**Mus musculus P20040 – H-2 class II histocompatibility antigen, E-Q beta chain**

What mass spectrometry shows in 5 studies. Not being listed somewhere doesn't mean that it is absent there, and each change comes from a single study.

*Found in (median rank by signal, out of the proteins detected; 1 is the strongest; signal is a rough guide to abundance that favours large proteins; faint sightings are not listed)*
- thymus [no. 1700 of 7900 (2 studies, 1400 to 1900)]
- colon [no. 3200 of 4800 (1 study)]
- lung [no. 5200 of 7700 (2 studies, 4500 to 5800)]

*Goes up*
- spleen of C57BL/6J mice | 4 weeks vs 1 week of age | 6.7x (n=10)